Trypanosoma cruzi Tc00.1047053508741.229 (Mitochondrial outer membrane protein porin) [Q4E349]

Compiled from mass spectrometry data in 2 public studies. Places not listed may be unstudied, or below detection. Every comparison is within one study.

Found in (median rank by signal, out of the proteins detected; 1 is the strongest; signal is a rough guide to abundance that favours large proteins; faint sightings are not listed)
- epimastigotes; rank 43 of 7500 (1 study)
- trypomastigotes; rank 53 of 3400 (1 study)
- amastigotes; rank 120 of 4700 (1 study)
- cultured cells; rank 680 of 1900 (1 study)